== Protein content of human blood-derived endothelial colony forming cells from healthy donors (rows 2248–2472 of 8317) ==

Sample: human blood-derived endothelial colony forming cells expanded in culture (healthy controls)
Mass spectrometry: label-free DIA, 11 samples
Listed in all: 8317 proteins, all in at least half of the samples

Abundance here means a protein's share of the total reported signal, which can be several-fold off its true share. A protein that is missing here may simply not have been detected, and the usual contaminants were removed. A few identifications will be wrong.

rank,gene,protein id,protein,share (ppm)
2248,LYVE1,Q9Y5Y7,Lymphatic vessel endothelial hyaluronic acid receptor 1,59
2249,BOP1,Q14137,Ribosome biogenesis protein BOP1,59
2250,TXLNA,P40222,Alpha-taxilin,59
2251,TOLLIP,Q9H0E2,Toll-interacting protein,59
2252,PIN4,Q9Y237,Peptidyl-prolyl cis-trans isomerase NIMA-interacting 4,59
2253,CNBP,P62633,CCHC-type zinc finger nucleic acid binding protein,59
2254,ISOC2,Q96AB3,Isochorismatase domain-containing protein 2,59
2255,SELENOH,Q8IZQ5,Selenoprotein H,59
2256,SLC29A1,Q99808,Equilibrative nucleoside transporter 1,59
2257,ZMAT3,Q9HA38,Zinc finger matrin-type protein 3,59
2258,BST1,Q10588,ADP-ribosyl cyclase/cyclic ADP-ribose hydrolase 2,59
2259,MRPL19,P49406,Large ribosomal subunit protein bL19m,59
2260,LDAH,Q9H6V9,Lipid droplet-associated hydrolase,59
2261,LAMB2,P55268,Laminin subunit beta-2,59
2262,INTS10,Q9NVR2,Integrator complex subunit 10,59
2263,ASCC3,Q8N3C0,Activating signal cointegrator 1 complex subunit 3,59
2264,MAD1L1,Q9Y6D9,Mitotic spindle assembly checkpoint protein MAD1,59
2265,BIN1,O00499,Myc box-dependent-interacting protein 1,59
2266,ZC3HAV1,Q7Z2W4,Zinc finger CCCH-type antiviral protein 1,59
2267,H6PD,O95479,GDH/6PGL endoplasmic bifunctional protein,59
2268,VPS11,Q9H270,Vacuolar protein sorting-associated protein 11 homolog,59
2269,PDXDC1,Q6P996,Pyridoxal-dependent decarboxylase domain-containing protein 1,59
2270,MCAT,Q8IVS2,"Malonyl-CoA-acyl carrier protein transacylase, mitochondrial",58
2271,MCFD2,Q8NI22,Multiple coagulation factor deficiency protein 2,58
2272,GPS1,Q13098,COP9 signalosome complex subunit 1,58
2273,ARHGEF2,Q92974,Rho guanine nucleotide exchange factor 2,58
2274,BROX,Q5VW32,BRO1 domain-containing protein BROX,58
2275,VPS28,Q9UK41,Vacuolar protein sorting-associated protein 28 homolog,58
2276,TNFRSF10B,O14763,Tumor necrosis factor receptor superfamily member 10B,58
2277,COPS3,Q9UNS2,COP9 signalosome complex subunit 3,58
2278,ATP6V1C1,P21283,V-type proton ATPase subunit C 1,58
2279,STING1,Q86WV6,Stimulator of interferon genes protein,58
2280,SACM1L,Q9NTJ5,Phosphatidylinositol-3-phosphatase SAC1,58
2281,LSM12,Q3MHD2,Protein LSM12,58
2282,ATG5,Q9H1Y0,Autophagy protein 5,58
2283,SRP72,O76094,Signal recognition particle subunit SRP72,58
2284,UNC45A,Q9H3U1,Protein unc-45 homolog A,58
2285,CCDC124,Q96CT7,Coiled-coil domain-containing protein 124,58
2286,GRWD1,Q9BQ67,Glutamate-rich WD repeat-containing protein 1,58
2287,GOLT1B,Q9Y3E0,Vesicle transport protein GOT1B,58
2288,UBE2L6,O14933,Ubiquitin/ISG15-conjugating enzyme E2 L6,58
2289,YES1,P07947,Tyrosine-protein kinase Yes,58
2290,ABCD3,P28288,ATP-binding cassette sub-family D member 3,58
2291,RHEB,Q15382,GTP-binding protein Rheb,58
2292,GNPNAT1,Q96EK6,Glucosamine 6-phosphate N-acetyltransferase,58
2293,RRAGC,Q9HB90,Ras-related GTP-binding protein C,58
2294,DNAJC9,Q8WXX5,DnaJ homolog subfamily C member 9,58
2295,ROBO4,Q8WZ75,Roundabout homolog 4,58
2296,MTCH1,Q9NZJ7,Mitochondrial carrier homolog 1,58
2297,LAMTOR3,Q9UHA4,Ragulator complex protein LAMTOR3,58
2298,RBMS1,P29558,"RNA-binding motif, single-stranded-interacting protein 1",58
2299,CHD1,O14646,Chromodomain-helicase-DNA-binding protein 1,58
2300,FCHSD1,Q86WN1,F-BAR and double SH3 domains protein 1,58
2301,NUBP2,Q9Y5Y2,Cytosolic Fe-S cluster assembly factor NUBP2,58
2302,POGLUT1,Q8NBL1,Protein O-glucosyltransferase 1,58
2303,GSK3B,P49841,Glycogen synthase kinase-3 beta,57
2304,SRPRA,P08240,Signal recognition particle receptor subunit alpha,57
2305,TRMT10C,Q7L0Y3,tRNA methyltransferase 10 homolog C,57
2306,MYO1B,O43795,Unconventional myosin-Ib,57
2307,CCDC47,Q96A33,PAT complex subunit CCDC47,57
2308,CFAP20,Q9Y6A4,Cilia- and flagella-associated protein 20,57
2309,UBR4,Q5T4S7,E3 ubiquitin-protein ligase UBR4,57
2310,PYGL,P06737,"Glycogen phosphorylase, liver form",57
2311,POLR2F,P61218,"DNA-directed RNA polymerases I, II, and III subunit RPABC2",57
2312,EFNB1,P98172,Ephrin-B1,57
2313,PPFIBP1,Q86W92,Liprin-beta-1,57
2314,MCM5,P33992,DNA replication licensing factor MCM5,57
2315,BCAM,P50895,Basal cell adhesion molecule,57
2316,DCTN4,Q9UJW0,Dynactin subunit 4,57
2317,SPTLC2,O15270,Serine palmitoyltransferase 2,57
2318,REXO4,Q9GZR2,RNA exonuclease 4,57
2319,BCCIP,Q9P287,BRCA2 and CDKN1A-interacting protein,57
2320,PPP4C,P60510,Serine/threonine-protein phosphatase 4 catalytic subunit,57
2321,PLA2G4C,Q9UP65,Cytosolic phospholipase A2 gamma,57
2322,LSM2,Q9Y333,U6 snRNA-associated Sm-like protein LSm2,57
2323,DOCK6,Q96HP0,Dedicator of cytokinesis protein 6,57
2324,NUDT19,A8MXV4,Acyl-coenzyme A diphosphatase NUDT19,57
2325,PDPR,Q8NCN5,"Pyruvate dehydrogenase phosphatase regulatory subunit, mitochondrial",57
2326,PSPH,P78330,Phosphoserine phosphatase,57
2327,PLA2G15,Q8NCC3,Lysosomal phospholipase A and acyltransferase,57
2328,DAB2,P98082,Disabled homolog 2,57
2329,CLN5,O75503,Bis(monoacylglycero)phosphate synthase CLN5,57
2330,SBF1,O95248,Myotubularin-related protein 5,56
2331,ARMC6,Q6NXE6,Armadillo repeat-containing protein 6,56
2332,NAPG,Q99747,Gamma-soluble NSF attachment protein,56
2333,SNRPB2,P08579,U2 small nuclear ribonucleoprotein B'',56
2334,RETREG3,Q86VR2,Reticulophagy regulator 3,56
2335,CHTOP,Q9Y3Y2,Chromatin target of PRMT1 protein,56
2336,KGD4,P82909,Alpha-ketoglutarate dehydrogenase component 4,56
2337,NUP62,P37198,Nuclear pore glycoprotein p62,56
2338,PYCARD,Q9ULZ3,Apoptosis-associated speck-like protein containing a CARD,56
2339,GAPVD1,Q14C86,GTPase-activating protein and VPS9 domain-containing protein 1,56
2340,RHOT2,Q8IXI1,Mitochondrial Rho GTPase 2,56
2341,ARHGAP5,Q13017,Rho GTPase-activating protein 5,56
2342,CYRIA,Q9H0Q0,CYFIP-related Rac1 interactor A,56
2343,NDUFAF4,Q9P032,NADH dehydrogenase [ubiquinone] 1 alpha subcomplex assembly factor 4,56
2344,TOMM5,Q8N4H5,Mitochondrial import receptor subunit TOM5 homolog,56
2345,SEC62,Q99442,Translocation protein SEC62,56
2346,AGA,P20933,N(4)-(beta-N-acetylglucosaminyl)-L-asparaginase,56
2347,DIAPH2,O60879,Protein diaphanous homolog 2,56
2348,EIF2B5,Q13144,Translation initiation factor eIF2B subunit epsilon,56
2349,PRPF3,O43395,U4/U6 small nuclear ribonucleoprotein Prp3,56
2350,SNX5,Q9Y5X3,Sorting nexin-5,56
2351,LSM1,O15116,U6 snRNA-associated Sm-like protein LSm1,56
2352,ECHDC1,Q9NTX5,Ethylmalonyl-CoA decarboxylase,56
2353,ADAM15,Q13444,Disintegrin and metalloproteinase domain-containing protein 15,55
2354,MPRIP,Q6WCQ1,Myosin phosphatase Rho-interacting protein,55
2355,TGFBR2,P37173,TGF-beta receptor type-2,55
2356,GAMT,Q14353,Guanidinoacetate N-methyltransferase,55
2357,DECR2,Q9NUI1,"Peroxisomal 2,4-dienoyl-CoA reductase [(3E)-enoyl-CoA-producing]",55
2358,FAM98A,Q8NCA5,Protein FAM98A,55
2359,STAM,Q92783,Signal transducing adapter molecule 1,55
2360,USP39,Q53GS9,Ubiquitin carboxyl-terminal hydrolase 39,55
2361,PRNP,P04156,Major prion protein,55
2362,SMPD1,P17405,Sphingomyelin phosphodiesterase,55
2363,CCNY,Q8ND76,Cyclin-Y,55
2364,MCCC2,Q9HCC0,"Methylcrotonoyl-CoA carboxylase beta chain, mitochondrial",55
2365,SNRNP40,Q96DI7,U5 small nuclear ribonucleoprotein 40 kDa protein,55
2366,ACAT2,Q9BWD1,"Acetyl-CoA acetyltransferase, cytosolic",55
2367,NUP88,Q99567,Nuclear pore complex protein Nup88,55
2368,IVD,P26440,"Isovaleryl-CoA dehydrogenase, mitochondrial",55
2369,MRPL55,Q7Z7F7,Large ribosomal subunit protein mL55,55
2370,SPART,Q8N0X7,Spartin,55
2371,RAD50,Q92878,DNA repair protein RAD50,55
2372,CTSL,P07711,Procathepsin L,55
2373,FAM114A2,Q9NRY5,Protein FAM114A2,55
2374,SLC25A20,O43772,Mitochondrial carnitine/acylcarnitine carrier protein,55
2375,NDUFS5,O43920,NADH dehydrogenase [ubiquinone] iron-sulfur protein 5,55
2376,EML4,Q9HC35,Echinoderm microtubule-associated protein-like 4,54
2377,AHCYL1,O43865,S-adenosylhomocysteine hydrolase-like protein 1,54
2378,UBE2H,P62256,Ubiquitin-conjugating enzyme E2 H,54
2379,DYNLT1,P63172,Dynein light chain Tctex-type 1,54
2380,SEC63,Q9UGP8,Translocation protein SEC63 homolog,54
2381,MYCBP,Q99417,c-Myc-binding protein,54
2382,MRPS18A,Q9NVS2,Large ribosomal subunit protein mL66,54
2383,TSPAN15,O95858,Tetraspanin-15,54
2384,VARS2,Q5ST30,"Valine--tRNA ligase, mitochondrial",54
2385,RPA1,P27694,Replication protein A 70 kDa DNA-binding subunit,54
2386,SKIC3,Q6PGP7,Superkiller complex protein 3,54
2387,FSD1,Q9BTV5,Fibronectin type III and SPRY domain-containing protein 1,54
2388,PHF5A,Q7RTV0,PHD finger-like domain-containing protein 5A,54
2389,ATG7,O95352,Ubiquitin-like modifier-activating enzyme ATG7,54
2390,NUP43,Q8NFH3,Nucleoporin Nup43,54
2391,ARFGAP3,Q9NP61,ADP-ribosylation factor GTPase-activating protein 3,54
2392,DDRGK1,Q96HY6,DDRGK domain-containing protein 1,54
2393,ENAH,Q8N8S7,Protein enabled homolog,54
2394,GON7,Q9BXV9,EKC/KEOPS complex subunit GON7,54
2395,TIMM22,Q9Y584,Mitochondrial import inner membrane translocase subunit Tim22,54
2396,SEMA6B,Q9H3T3,Semaphorin-6B,54
2397,CPNE2,Q96FN4,Copine-2,54
2398,EMG1,Q92979,Ribosomal RNA small subunit methyltransferase NEP1,54
2399,BACC1,Q8IXM2,BPTF-associated chromatin complex component 1,54
2400,TMEM65,Q6PI78,Transmembrane protein 65,54
2401,DRG1,Q9Y295,Developmentally-regulated GTP-binding protein 1,54
2402,TOM1,O60784,Target of Myb1 membrane trafficking protein,54
2403,STK25,O00506,Serine/threonine-protein kinase 25,54
2404,MRPS22,P82650,Small ribosomal subunit protein mS22,54
2405,TSPAN5,P62079,Tetraspanin-5,54
2406,UBTD2/UBTD1,Q8WUN7,Ubiquitin domain-containing protein 2,54
2407,PLXNA2,O75051,Plexin-A2,53
2408,PKN1,Q16512,Serine/threonine-protein kinase N1,53
2409,SH2D3C,Q8N5H7,SH2 domain-containing protein 3C,53
2410,DPM3,Q9P2X0,Dolichol-phosphate mannosyltransferase subunit 3,53
2411,MRPL43,Q8N983,Large ribosomal subunit protein mL43,53
2412,ARAP3,Q8WWN8,"Arf-GAP with Rho-GAP domain, ANK repeat and PH domain-containing protein 3",53
2413,STXBP2,Q15833,Syntaxin-binding protein 2,53
2414,PES1,O00541,Pescadillo homolog,53
2415,SH3BP4,Q9P0V3,SH3 domain-binding protein 4,53
2416,ABI3,Q9P2A4,ABI gene family member 3,53
2417,BCAS2,O75934,Pre-mRNA-splicing factor SPF27,53
2418,FILIP1L,Q4L180,Filamin A-interacting protein 1-like,53
2419,ARFGAP2,Q8N6H7,ADP-ribosylation factor GTPase-activating protein 2,53
2420,UCKL1,Q9NWZ5,Uridine-cytidine kinase-like 1,53
2421,TRAPPC1,Q9Y5R8,Trafficking protein particle complex subunit 1,53
2422,POLR2C,P19387,DNA-directed RNA polymerase II subunit RPB3,53
2423,SART3,Q15020,"Spliceosome associated factor 3, U4/U6 recycling protein",53
2424,LRRC57,Q8N9N7,Leucine-rich repeat-containing protein 57,53
2425,TECR,Q9NZ01,Very-long-chain enoyl-CoA reductase,53
2426,NUP35,Q8NFH5,Nucleoporin NUP35,53
2427,FGD5,Q6ZNL6,"FYVE, RhoGEF and PH domain-containing protein 5",53
2428,ATP6V1H,Q9UI12,V-type proton ATPase subunit H,53
2429,WASH3P/WASH2P,C4AMC7,Putative WAS protein family homolog 3,53
2430,ALDH3A2,P51648,Aldehyde dehydrogenase family 3 member A2,53
2431,LSM14A,Q8ND56,Protein LSM14 homolog A,53
2432,ZNF622,Q969S3,Cytoplasmic 60S subunit biogenesis factor ZNF622,52
2433,USP48,Q86UV5,Ubiquitin carboxyl-terminal hydrolase 48,52
2434,UBL5,Q9BZL1,Ubiquitin-like protein 5,52
2435,DHRS7,Q9Y394,Dehydrogenase/reductase SDR family member 7,52
2436,VPS13C,Q709C8,Intermembrane lipid transfer protein VPS13C,52
2437,WASL,O00401,Actin nucleation-promoting factor WASL,52
2438,TIA1,P31483,Cytotoxic granule associated RNA binding protein TIA1,52
2439,SLC27A4,Q6P1M0,Long-chain fatty acid transport protein 4,52
2440,GET4,Q7L5D6,Golgi to ER traffic protein 4 homolog,52
2441,IAH1,Q2TAA2,Isoamyl acetate-hydrolyzing esterase 1 homolog,52
2442,RPRD1B,Q9NQG5,Regulation of nuclear pre-mRNA domain-containing protein 1B,52
2443,MRPS6,P82932,Small ribosomal subunit protein bS6m,52
2444,UAP1,Q16222,UDP-N-acetylhexosamine pyrophosphorylase,52
2445,EMC8,O43402,ER membrane protein complex subunit 8,52
2446,DPY19L1,Q2PZI1,Protein C-mannosyl-transferase DPY19L1,52
2447,AP3M1,Q9Y2T2,AP-3 complex subunit mu-1,52
2448,HDAC3,O15379,Histone deacetylase 3,52
2449,PYM1,Q9BRP8,Partner of Y14 and mago,52
2450,DUT,P33316,"Deoxyuridine 5'-triphosphate nucleotidohydrolase, mitochondrial",52
2451,TUBAL3,A6NHL2,Tubulin alpha chain-like 3,52
2452,MAP2K2,P36507,Dual specificity mitogen-activated protein kinase kinase 2,52
2453,GALNS,P34059,N-acetylgalactosamine-6-sulfatase,52
2454,GTPBP1,O00178,GTP-binding protein 1,52
2455,AGFG1,P52594,Arf-GAP domain and FG repeat-containing protein 1,52
2456,RRM2B,Q7LG56,Ribonucleoside-diphosphate reductase subunit M2 B,52
2457,ELOA,Q14241,Elongin-A,52
2458,POLDIP3,Q9BY77,Polymerase delta-interacting protein 3,52
2459,MRPS10,P82664,Small ribosomal subunit protein uS10m,52
2460,ITGA3,P26006,Integrin alpha-3,52
2461,GMPPA,Q96IJ6,Mannose-1-phosphate guanylyltransferase regulatory subunit alpha,52
2462,PTGFRN,Q9P2B2,Prostaglandin F2 receptor negative regulator,52
2463,HS1BP3,Q53T59,HCLS1-binding protein 3,52
2464,SCAMP1,O15126,Secretory carrier-associated membrane protein 1,51
2465,GCSH,P23434,"Glycine cleavage system H protein, mitochondrial",51
2466,TOMM34,Q15785,Mitochondrial import receptor subunit TOM34,51
2467,DDB2,Q92466,DNA damage-binding protein 2,51
2468,LRRC40,Q9H9A6,Leucine-rich repeat-containing protein 40,51
2469,OXA1L,Q15070,Mitochondrial inner membrane protein OXA1L,51
2470,EPN1,Q9Y6I3,Epsin-1,51
2471,TRAM1,Q15629,Translocating chain-associated membrane protein 1,51
2472,ENDOD1,O94919,Endonuclease domain-containing 1 protein,51